# Macaca fascicularis Synapsin II (SYN2)

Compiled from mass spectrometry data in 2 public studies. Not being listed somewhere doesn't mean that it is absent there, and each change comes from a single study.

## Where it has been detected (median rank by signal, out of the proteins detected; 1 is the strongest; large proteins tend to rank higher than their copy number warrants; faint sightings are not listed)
cerebral cortex	rank 70 of 5300 (1 study)
spinal cord	rank 340 of 5200 (1 study)

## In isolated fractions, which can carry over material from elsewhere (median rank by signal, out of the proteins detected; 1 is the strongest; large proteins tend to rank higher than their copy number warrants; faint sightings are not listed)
cerebral cortex, synaptosomes	rank 18 of 7900 (1 study)